NADPH oxidase 1 (Nox1), Mus musculus [Q8CIZ9]

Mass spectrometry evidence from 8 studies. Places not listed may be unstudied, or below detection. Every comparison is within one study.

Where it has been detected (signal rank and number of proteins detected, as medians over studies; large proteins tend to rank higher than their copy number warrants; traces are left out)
  colon (Mus musculus with Citrobacter rodentium) | rank 3300 of 4700 (1 study)
  colon epithelium (Mus musculus with Citrobacter rodentium) | rank 4100 of 6300 (1 study)
  colon | rank 5500 of 9400 (2 studies, 5000 to 6000)
  intestinal epithelial cells | rank 5000 of 7300 (1 study)

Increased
  wild-type C. rodentium-attached cells (6 dpi) vs uninfected, in EpCAM+ colonic epithelial cells sorted from distal colon of C57BL/6 mice: 1.7x (n=3)
  CRM12 C. rodentium-attached cells (6 dpi) vs uninfected, in EpCAM+ colonic epithelial cells sorted from distal colon of C57BL/6 mice: 1.7x (n=3)
  IgE and IL-33 vs untreated, in cultured primary mouse mast cells: quantified only in IgE + IL-33 (n=4)
  IL-4 and IL-33 vs untreated, in cultured primary mouse mast cells: quantified only in IL-4 + IL-33 (n=4)
  IgE, IL-4 and IL-33 vs untreated, in cultured primary mouse mast cells: quantified only in IgE + IL-4 + IL-33 (n=4)

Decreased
  anti-CD40 + IL-4 (40 h) vs naive, in B cells purified from lymph nodes of adult C57BL/6 mice: 8.8x (n=3)
  anti-IgM + anti-CD40 + IL-4 (40 h) vs naive, in B cells purified from lymph nodes of adult C57BL/6 mice: 3.4x (n=3)
  anti-IgM + IL-4 (40 h) vs naive, in B cells purified from lymph nodes of adult C57BL/6 mice: 6.8x (n=3)
  C. rodentium-attached vs non-attached cells, wild-type infection at 6 dpi, in EpCAM+ colonic epithelial cells sorted from distal colon of C57BL/6 mice: 3.5x (n=3)
  C. rodentium-attached vs non-attached cells, CRM12 infection at 6 dpi, in EpCAM+ colonic epithelial cells sorted from distal colon of C57BL/6 mice: 2.2x (n=3)